## Mobp Myelin-associated oligodendrocyte basic protein in Mus musculus

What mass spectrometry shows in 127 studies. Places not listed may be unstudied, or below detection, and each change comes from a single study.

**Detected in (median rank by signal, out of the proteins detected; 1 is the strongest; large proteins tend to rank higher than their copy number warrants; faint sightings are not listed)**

cerebellum: no. 870 of 5500 (7 studies, 500 to 3100)
spinal cord: no. 680 of 3300 (5 studies, 250 to 1600)
Purkinje cells: no. 630 of 2600 (1 study)
hypothalamus: no. 870 of 5000 (6 studies, 300 to 2300)
forebrain: no. 1100 of 7600 (1 study)
thalamus: no. 1300 of 8800 (1 study)
hippocampus: no. 930 of 4500 (35 studies, middle half 510 to 2000)
hippocampal graft (Homo sapiens with Mus musculus): no. 1200 of 7600 (1 study)
brain: no. 1100 of 5800 (29 studies, middle half 670 to 1500)
ventral tegmental area: no. 830 of 3200 (1 study)
striatum: no. 1300 of 4600 (10 studies, middle half 300 to 1600)
cerebral cortex: no. 1300 of 5000 (11 studies, middle half 790 to 3000)
motor cortex: no. 920 of 2100 (1 study)
cortex: no. 1300 of 2900 (2 studies, 920 to 1600)
medial prefrontal cortex: no. 1300 of 2400 (1 study)
prefrontal cortex: no. 2100 of 5600 (4 studies, 780 to 3100)
corpus callosum: no. 2200 of 5100 (2 studies, 1300 to 3200)
olfactory bulb: no. 2400 of 5200 (2 studies, 920 to 3800)
hippocampal CA pyramidal cell layer: no. 2300 of 3800 (1 study)
dentate gyrus granule cell layer: no. 2500 of 3700 (1 study)
circle of Willis: no. 2700 of 4000 (1 study)
microglia: no. 4200 of 7400 (3 studies, 740 to 5300)
spinal cord macrophages: no. 5000 of 8400 (1 study)
cultured microglia: no. 4600 of 7000 (1 study)
brain endothelial cells: no. 4800 of 7200 (1 study)

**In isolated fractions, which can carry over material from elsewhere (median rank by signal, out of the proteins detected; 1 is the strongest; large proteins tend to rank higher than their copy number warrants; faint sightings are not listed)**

brain, myelin: no. 11 of 640 (5 studies, 6 to 260)
spinal cord, insoluble fraction: no. 86 of 3800 (1 study)
brain and spinal cord, myelin: no. 99 of 4400 (1 study)
cerebral cortex, synaptosomes: no. 670 of 8100 (1 study)
synaptosomes: no. 730 of 3000 (1 study)
striatum, synaptosomes: no. 1200 of 7800 (1 study)
brain, synaptoneurosomes: no. 900 of 4300 (1 study)
cerebral cortex, synaptoneurosomes: no. 2400 of 8600 (1 study)

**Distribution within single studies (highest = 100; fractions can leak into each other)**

brain 100, liver 10, kidney 8
microglia 100, cultured microglia 2
brain 100, liver 30, kidney 23
brain 100
dorsal spinal cord 100
striatum 100, septum 90, tectum 71, hippocampus 35, down to olfactory bulb 21

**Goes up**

4 weeks vs 1 week of age, in brain of C57BL/6J mice: 110-fold (n=9)
3 months vs 1 month old, wild type, in crude synaptic vesicle fraction from brains of mice: 2.3-fold (n=3)

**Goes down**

lysolecithin lesion at 14 dpi vs no injection, in corpus callosum of mice: 1.8-fold (n=5)
Cln3Δex7/8 homozygous vs control, at 3 months of age, in acutely isolated (CD11b MACS) microglia from mice: 2.7-fold (n=5)

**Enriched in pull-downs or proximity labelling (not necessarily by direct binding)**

anti-RBM5 rabbit antibody pull-down vs no-antibody control, wild type, in brain tissue of wild-type and R6/2 Huntington's disease model mice, co-immunoprecipitation: 3.1-fold (n=4)
PSD95-TurboID in stratum oriens vs control TurboID, in biotinylated proteins captured from hippocampal CA1 of mice: 3-fold (n=4)

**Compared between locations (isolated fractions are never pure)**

dorsal spinal cord vs dorsal root ganglia, in Mus musculus: quantified only in Spinal cord (n=6)
kidney vs brain, in Mus musculus: 13-fold lower (n=2)
kidney vs brain, in Mus musculus: 4.5-fold lower (n=2)
liver vs brain, in Mus musculus: 10-fold lower (n=2)
liver vs brain, in Mus musculus: 3.4-fold lower (n=2)

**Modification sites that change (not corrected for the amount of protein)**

S150 phosphorylation (Q9D2P8): pilocarpine-induced status epilepticus vs mock treatment, both 4 h after, diazepam given to both, in hippocampus of adult male C57BL/6N mice: 1.3-fold lower (n=4)
T157 phosphorylation (Q9D2P8): pilocarpine-induced status epilepticus vs mock treatment, both 4 h after, diazepam given to both, in hippocampus of adult male C57BL/6N mice: 1.4-fold lower (n=4)